**PF3D7_1450700 (CWF21 domain-containing protein) in Plasmodium falciparum [Q8IKW9]**

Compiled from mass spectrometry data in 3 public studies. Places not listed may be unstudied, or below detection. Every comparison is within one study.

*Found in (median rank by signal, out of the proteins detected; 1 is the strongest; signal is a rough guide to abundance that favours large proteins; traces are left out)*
* gametocytes; rank 1600 of 4300 (1 study)
* cultured cells; rank 1600 of 3800 (2 studies, 1300 to 1900)
* asexual blood stage (Plasmodium falciparum with Homo sapiens); rank 3600 of 5900 (1 study)